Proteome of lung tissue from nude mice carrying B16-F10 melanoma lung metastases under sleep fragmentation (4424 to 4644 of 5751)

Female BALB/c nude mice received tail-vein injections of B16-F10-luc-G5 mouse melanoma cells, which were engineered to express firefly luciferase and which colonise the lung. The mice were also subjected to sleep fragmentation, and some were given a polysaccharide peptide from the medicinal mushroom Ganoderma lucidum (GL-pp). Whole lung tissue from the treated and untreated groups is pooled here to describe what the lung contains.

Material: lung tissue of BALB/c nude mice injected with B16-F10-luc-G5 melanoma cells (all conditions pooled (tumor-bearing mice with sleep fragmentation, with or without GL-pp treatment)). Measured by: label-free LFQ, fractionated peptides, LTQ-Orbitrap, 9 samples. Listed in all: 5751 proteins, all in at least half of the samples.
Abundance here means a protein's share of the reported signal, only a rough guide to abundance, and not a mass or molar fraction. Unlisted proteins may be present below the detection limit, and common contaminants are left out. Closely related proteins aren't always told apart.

4424. Rapgef1 – CRK SH3-binding GNRP; 5.6 ppm
4425. Nol7 – U3 small nucleolar RNA-associated protein NOL7; 5.5 ppm
4426. Tfcp2 – Alpha-globin transcription factor CP2; 5.5 ppm
4427. Akr1c13 – Aldo-keto reductase family 1 member C13; 5.5 ppm
4428. P18527 – Ig heavy chain V region 914; 5.5 ppm
4429. Fbxo22 – F-box only protein 22; 5.5 ppm
4430. Clec1a – C-type lectin domain family 1 member A; 5.5 ppm
4431. Trim2 – Tripartite motif-containing protein 2; 5.5 ppm
4432. Cxxc1 – CXXC-type zinc finger protein 1; 5.5 ppm
4433. Tmco1 – Calcium load-activated calcium channel; 5.5 ppm
4434. Nckap5l – Nck-associated protein 5-like; 5.5 ppm
4435. Rictor – Rapamycin-insensitive companion of mTOR; 5.5 ppm
4436. Abca5 – Cholesterol transporter ABCA5; 5.5 ppm
4437. Tor1a – Torsin-1A; 5.5 ppm
4438. Fam241b – Protein FAM241B; 5.5 ppm
4439. Bmpr2 – Bone morphogenetic protein receptor type-2; 5.5 ppm
4440. Zhx2 – Zinc fingers and homeoboxes protein 2; 5.5 ppm
4441. Hykk – Hydroxylysine kinase; 5.5 ppm
4442. Hsdl1 – Inactive hydroxysteroid dehydrogenase-like protein 1; 5.5 ppm
4443. Map2k5 – Dual specificity mitogen-activated protein kinase kinase 5; 5.5 ppm
4444. Ppil2 – RING-type E3 ubiquitin-protein ligase PPIL2; 5.5 ppm
4445. Qtrt1 – Queuine tRNA-ribosyltransferase catalytic subunit 1; 5.5 ppm
4446. Tvp23b – Golgi apparatus membrane protein TVP23 homolog B; 5.4 ppm
4447. Atp1b1 – Sodium/potassium-transporting ATPase subunit beta-1; 5.4 ppm
4448. Hdgfl3 – Hepatoma-derived growth factor-related protein 3; 5.4 ppm
4449. Pard6b – Partitioning defective 6 homolog beta; 5.4 ppm
4450. Mtmr10 – Myotubularin-related protein 10; 5.4 ppm
4451. Cog3 – Conserved oligomeric Golgi complex subunit 3; 5.4 ppm
4452. Lig3 – DNA ligase 3; 5.4 ppm
4453. Cd14 – Monocyte differentiation antigen CD14; 5.4 ppm
4454. Ei24 – Etoposide-induced protein 2.4; 5.4 ppm
4455. Ptk2b – Protein-tyrosine kinase 2-beta; 5.4 ppm
4456. Mospd2 – Motile sperm domain-containing protein 2; 5.4 ppm
4457. Nol9 – Polynucleotide 5'-hydroxyl-kinase NOL9; 5.4 ppm
4458. Phf6 – PHD finger protein 6; 5.4 ppm
4459. Utp18 – U3 small nucleolar RNA-associated protein 18 homolog; 5.4 ppm
4460. Mocos – Molybdenum cofactor sulfurase; 5.4 ppm
4461. Otud6b – Deubiquitinase OTUD6B; 5.4 ppm
4462. Pdp2 – [Pyruvate dehydrogenase [acetyl-transferring]]-phosphatase 2, mitochondrial; 5.4 ppm
4463. Rab11fip5 – Rab11 family-interacting protein 5; 5.4 ppm
4464. Plekhg1 – Pleckstrin homology domain containing, family G (with RhoGef domain) member 1; 5.4 ppm
4465. Ghdc – GH3 domain-containing protein; 5.4 ppm
4466. Atg16l1 – Autophagy-related protein 16-1; 5.4 ppm
4467. Rtf1 – RNA polymerase-associated protein RTF1 homolog; 5.3 ppm
4468. Pdk2 – [Pyruvate dehydrogenase (acetyl-transferring)] kinase isozyme 2, mitochondrial; 5.3 ppm
4469. Snrk – SNF-related serine/threonine-protein kinase; 5.3 ppm
4470. Unk – RING finger protein unkempt homolog; 5.3 ppm
4471. Gtf3c1 – General transcription factor 3C polypeptide 1; 5.3 ppm
4472. Rmdn3 – Regulator of microtubule dynamics protein 3; 5.3 ppm
4473. Smtnl2 – Smoothelin-like protein 2; 5.3 ppm
4474. Mcrip2 – MAPK regulated corepressor interacting protein 2; 5.3 ppm
4475. Arg1 – Arginase-1; 5.3 ppm
4476. Gorasp1 – Golgi reassembly-stacking protein 1; 5.3 ppm
4477. Crebbp – Histone lysine acetyltransferase CREBBP; 5.3 ppm
4478. Avl9 – Late secretory pathway protein AVL9 homolog; 5.3 ppm
4479. Pals2 – Protein PALS2; 5.3 ppm
4480. Tbc1d2b – TBC1 domain family member 2B; 5.3 ppm
4481. Dapk2 – Death-associated protein kinase 2; 5.3 ppm
4482. Anapc7 – Anaphase-promoting complex subunit 7; 5.3 ppm
4483. Atp13a3 – Polyamine-transporting ATPase 13A3; 5.3 ppm
4484. Mrpl4 – Large ribosomal subunit protein uL4m; 5.3 ppm
4485. Ddhd2 – Triacylglycerol hydrolase DDHD2; 5.3 ppm
4486. Creld1 – Protein disulfide isomerase Creld1; 5.3 ppm
4487. Arhgef18 – Rho guanine nucleotide exchange factor 18; 5.3 ppm
4488. Smpd1 – Sphingomyelin phosphodiesterase; 5.2 ppm
4489. Wasf1 – Actin-binding protein WASF1; 5.2 ppm
4490. Mvb12a – Multivesicular body subunit 12A; 5.2 ppm
4491. Coq6 – Ubiquinone biosynthesis monooxygenase COQ6, mitochondrial; 5.2 ppm
4492. Q3TQI7 – Splicing factor C9orf78 homolog; 5.2 ppm
4493. P01663 – Ig kappa chain V-III region PC 4050; 5.2 ppm
4494. Atp7b – Copper-transporting ATPase 2; 5.2 ppm
4495. Mustn1 – Musculoskeletal embryonic nuclear protein 1; 5.2 ppm
4496. Arhgef26 – Rho guanine nucleotide exchange factor 26; 5.2 ppm
4497. Poglut1 – Protein O-glucosyltransferase 1; 5.2 ppm
4498. Kcnj13 – Inward rectifier potassium channel 13; 5.2 ppm
4499. Ptpn2 – Tyrosine-protein phosphatase non-receptor type 2; 5.2 ppm
4500. Mrps28 – Small ribosomal subunit protein bS1m; 5.2 ppm
4501. Dtd2 – D-aminoacyl-tRNA deacylase 2; 5.2 ppm
4502. Gba2 – Non-lysosomal glucosylceramidase; 5.2 ppm
4503. Las1l – Ribosomal biogenesis protein LAS1L; 5.2 ppm
4504. Map1lc3b/Map1lc3a – Microtubule-associated protein 1 light chain 3 beta; 5.2 ppm
4505. Deptor – DEP domain-containing mTOR-interacting protein; 5.2 ppm
4506. Nhsl2 – NHS-like protein 2; 5.1 ppm
4507. Txnl4a – Thioredoxin-like protein 4A; 5.1 ppm
4508. Abhd11 – sn-1-specific diacylglycerol lipase ABHD11; 5.1 ppm
4509. Igkv9-124 – Immunoglobulin kappa chain variable 9-124; 5.1 ppm
4510. Ifi44l – Interferon-induced protein 44-like; 5.1 ppm
4511. Rfc1 – Replication factor C subunit 1; 5.1 ppm
4512. Parn – Poly(A)-specific ribonuclease PARN; 5.1 ppm
4513. Nsa2 – Ribosome biogenesis protein NSA2 homolog; 5.1 ppm
4514. Anapc1 – Anaphase-promoting complex subunit 1; 5.1 ppm
4515. Slc7a1 – High affinity cationic amino acid transporter 1; 5.1 ppm
4516. Nvl – Nuclear valosin-containing protein-like; 5.1 ppm
4517. Thoc6 – THO complex subunit 6 homolog; 5.1 ppm
4518. Tuba8 – Tubulin alpha-8 chain; 5.1 ppm
4519. Mrpl13 – Large ribosomal subunit protein uL13m; 5.1 ppm
4520. Tmem63a – Mechanosensitive cation channel TMEM63A; 5.1 ppm
4521. Igf1r – Insulin-like growth factor 1 receptor; 5.1 ppm
4522. Trim47 – E3 ubiquitin-protein ligase TRIM47; 5.1 ppm
4523. Tsr2 – Pre-rRNA-processing protein TSR2 homolog; 5.1 ppm
4524. Hal – Histidine ammonia-lyase; 5.1 ppm
4525. Fads2 – Acyl-CoA 6-desaturase; 5.1 ppm
4526. Tssc4 – U5 small nuclear ribonucleoprotein TSSC4; 5.1 ppm
4527. Cpe – Carboxypeptidase E; 5 ppm
4528. Sipa1 – Signal-induced proliferation-associated protein 1; 5 ppm
4529. Ccdc186 – Coiled-coil domain-containing protein 186; 5 ppm
4530. Rpap1 – RNA polymerase II-associated protein 1; 5 ppm
4531. Zfyve1 – Zinc finger FYVE domain-containing protein 1; 5 ppm
4532. Pggt1b – Geranylgeranyl transferase type-1 subunit beta; 5 ppm
4533. Sco2 – Protein SCO2 homolog, mitochondrial; 5 ppm
4534. Pelp1 – Proline-, glutamic acid- and leucine-rich protein 1; 5 ppm
4535. Washc3 – WASH complex subunit 3; 5 ppm
4536. Bpifa1 – BPI fold-containing family A member 1; 5 ppm
4537. Mapk7 – Mitogen-activated protein kinase 7; 5 ppm
4538. Shtn1 – Shootin-1; 5 ppm
4539. Tmx4 – Thioredoxin-related transmembrane protein 4; 5 ppm
4540. Katnb1 – Katanin p80 WD40 repeat-containing subunit B1; 5 ppm
4541. Erf – ETS domain-containing transcription factor ERF; 4.9 ppm
4542. Slc2a1 – Solute carrier family 2, facilitated glucose transporter member 1; 4.9 ppm
4543. Arhgef40 – Rho guanine nucleotide exchange factor 40; 4.9 ppm
4544. St3gal6 – Type 2 lactosamine alpha-2,3-sialyltransferase; 4.9 ppm
4545. Gpaa1 – GPI-anchor transamidase component GPAA1; 4.9 ppm
4546. Aldh1b1 – Aldehyde dehydrogenase X, mitochondrial; 4.9 ppm
4547. Pex13 – Peroxisomal membrane protein PEX13; 4.9 ppm
4548. Dhcr24 – Delta(24)-sterol reductase; 4.9 ppm
4549. Tom1l1 – TOM1-like protein 1; 4.9 ppm
4550. Tspan14 – Tetraspanin-14; 4.9 ppm
4551. Exosc1 – Exosome complex component CSL4; 4.9 ppm
4552. Rps6kb1 – Ribosomal protein S6 kinase beta-1; 4.9 ppm
4553. Urb1 – Nucleolar pre-ribosomal-associated protein 1; 4.9 ppm
4554. Stk26 – Serine/threonine-protein kinase 26; 4.9 ppm
4555. Mrps10 – Small ribosomal subunit protein uS10m; 4.9 ppm
4556. Fuom – Fucose mutarotase; 4.9 ppm
4557. Rbm27 – RNA-binding protein 27; 4.9 ppm
4558. Dnase2 – Deoxyribonuclease-2-alpha; 4.9 ppm
4559. Marcks – Myristoylated alanine-rich C-kinase substrate; 4.8 ppm
4560. Comtd1 – Catechol O-methyltransferase domain-containing protein 1; 4.8 ppm
4561. Psmg4 – Proteasome assembly chaperone 4; 4.8 ppm
4562. Slc27a3 – Long-chain fatty acid transport protein 3; 4.8 ppm
4563. Abcb6 – ATP-binding cassette sub-family B member 6; 4.8 ppm
4564. Iws1 – Protein IWS1 homolog; 4.8 ppm
4565. Slc43a3 – Equilibrative nucleobase transporter 1; 4.8 ppm
4566. Syde1 – Rho GTPase-activating protein SYDE1; 4.8 ppm
4567. Ppig – Peptidyl-prolyl cis-trans isomerase G; 4.8 ppm
4568. Rab9a – Ras-related protein Rab-9A; 4.8 ppm
4569. Mtss1 – Protein MTSS 1; 4.8 ppm
4570. Mrps6 – Small ribosomal subunit protein bS6m; 4.8 ppm
4571. Pcid2 – PCI domain-containing protein 2; 4.8 ppm
4572. Uap1 – UDP-N-acetylhexosamine pyrophosphorylase; 4.8 ppm
4573. Cmtm6 – CKLF-like MARVEL transmembrane domain-containing protein 6; 4.8 ppm
4574. Arhgef28 – Rho guanine nucleotide exchange factor 28; 4.8 ppm
4575. Epb41l3 – Band 4.1-like protein 3; 4.8 ppm
4576. Dcp1a – mRNA-decapping enzyme 1A; 4.8 ppm
4577. Mgat1 – Alpha-1,3-mannosyl-glycoprotein 2-beta-N-acetylglucosaminyltransferase; 4.8 ppm
4578. Tab1 – TGF-beta-activated kinase 1 and MAP3K7-binding protein 1; 4.8 ppm
4579. Scfd2 – Sec1 family domain-containing protein 2; 4.8 ppm
4580. Mars2 – Methionine--tRNA ligase, mitochondrial; 4.8 ppm
4581. Cdk13 – Cyclin-dependent kinase 13; 4.8 ppm
4582. Prr15l – Proline-rich protein 15-like protein; 4.8 ppm
4583. Tlk2 – Serine/threonine-protein kinase tousled-like 2; 4.8 ppm
4584. Qtrt2 – Queuine tRNA-ribosyltransferase accessory subunit 2; 4.8 ppm
4585. Psmg2 – Proteasome assembly chaperone 2; 4.8 ppm
4586. Pllp – Plasmolipin; 4.8 ppm
4587. Isg20 – Interferon-stimulated gene 20 kDa protein; 4.8 ppm
4588. Lrch4 – Leucine-rich repeat and calponin homology domain-containing protein 4; 4.7 ppm
4589. Mgat2 – Alpha-1,6-mannosyl-glycoprotein 2-beta-N-acetylglucosaminyltransferase; 4.7 ppm
4590. Heg1 – Protein HEG homolog 1; 4.7 ppm
4591. Mad1l1 – Mitotic spindle assembly checkpoint protein MAD1; 4.7 ppm
4592. Rnf14 – E3 ubiquitin-protein ligase RNF14; 4.7 ppm
4593. Kidins220 – Kinase D-interacting substrate of 220 kDa; 4.7 ppm
4594. Rgs10 – Regulator of G-protein signaling 10; 4.7 ppm
4595. Timmdc1 – Complex I assembly factor TIMMDC1, mitochondrial; 4.7 ppm
4596. Isca2 – Iron-sulfur cluster assembly 2 homolog, mitochondrial; 4.7 ppm
4597. Slc35b2 – Adenosine 3'-phospho 5'-phosphosulfate transporter 1; 4.7 ppm
4598. Ssbp1 – Single-stranded DNA-binding protein, mitochondrial; 4.7 ppm
4599. Rmnd5a – E3 ubiquitin-protein ligase RMND5A; 4.7 ppm
4600. Atf7ip – Activating transcription factor 7-interacting protein 1; 4.7 ppm
4601. Epha2 – Ephrin type-A receptor 2; 4.7 ppm
4602. Plxnd1 – Plexin-D1; 4.7 ppm
4603. Brat1 – Integrator complex assembly factor BRAT1; 4.7 ppm
4604. Ralgapa2 – Ral GTPase-activating protein subunit alpha-2; 4.7 ppm
4605. Xab2 – Pre-mRNA-splicing factor SYF1; 4.7 ppm
4606. Riox2 – Ribosomal oxygenase 2; 4.7 ppm
4607. Ostc – Oligosaccharyltransferase complex subunit OSTC; 4.7 ppm
4608. Atp6v0a2 – V-type proton ATPase 116 kDa subunit a 2; 4.7 ppm
4609. Gadd45gip1 – Large ribosomal subunit protein mL64; 4.7 ppm
4610. Ntpcr – Cancer-related nucleoside-triphosphatase homolog; 4.7 ppm
4611. Akt2 – RAC-beta serine/threonine-protein kinase; 4.7 ppm
4612. Ldlr – Low-density lipoprotein receptor; 4.6 ppm
4613. Fto – Alpha-ketoglutarate-dependent dioxygenase FTO; 4.6 ppm
4614. Wipi1 – WD repeat domain phosphoinositide-interacting protein 1; 4.6 ppm
4615. Mrps24 – Small ribosomal subunit protein uS3m; 4.6 ppm
4616. Lratd2 – LRAT domain containing 1; 4.6 ppm
4617. Emg1 – Ribosomal RNA small subunit methyltransferase NEP1; 4.6 ppm
4618. Brap – BRCA1-associated protein; 4.6 ppm
4619. Arrb2 – Beta-arrestin-2; 4.6 ppm
4620. C8a – Complement component C8 alpha chain; 4.6 ppm
4621. Tarbp1 – tRNA (guanosine(18)-2'-O)-methyltransferase TARBP1; 4.6 ppm
4622. P01669 – Ig kappa chain V-III region PC 7769; 4.6 ppm
4623. Tmem263 – Transmembrane protein 263; 4.6 ppm
4624. Ctnna2 – Catenin alpha-2; 4.6 ppm
4625. Ocrl – Inositol polyphosphate 5-phosphatase OCRL; 4.6 ppm
4626. Chtf18 – Chromosome transmission fidelity protein 18 homolog; 4.6 ppm
4627. Limd2 – LIM domain-containing protein 2; 4.6 ppm
4628. Ube3c – Ubiquitin-protein ligase E3C; 4.6 ppm
4629. Gtf2h1 – General transcription factor IIH subunit 1; 4.6 ppm
4630. Ptpra – Receptor-type tyrosine-protein phosphatase alpha; 4.6 ppm
4631. Shoc2 – Leucine-rich repeat protein SHOC-2; 4.6 ppm
4632. Robo4 – Roundabout homolog 4; 4.6 ppm
4633. Serpinf1 – Pigment epithelium-derived factor; 4.6 ppm
4634. Plekho1 – Pleckstrin homology domain-containing family O member 1; 4.6 ppm
4635. Pacsin3 – Protein kinase C and casein kinase II substrate protein 3; 4.6 ppm
4636. Sh3d19 – SH3 domain-containing protein 19; 4.5 ppm
4637. Upk1b – Uroplakin-1b; 4.5 ppm
4638. Rnf25 – E3 ubiquitin-protein ligase RNF25; 4.5 ppm
4639. Nup37 – Nucleoporin Nup37; 4.5 ppm
4640. Edem3 – ER degradation-enhancing alpha-mannosidase-like protein 3; 4.5 ppm
4641. Mkrn2 – E3 ubiquitin-protein ligase makorin-2; 4.5 ppm
4642. 1600014C10Rik – Protein C19orf12 homolog; 4.5 ppm
4643. Prkcz – Protein kinase C zeta type; 4.5 ppm
4644. Micos13 – MICOS complex subunit MIC13; 4.5 ppm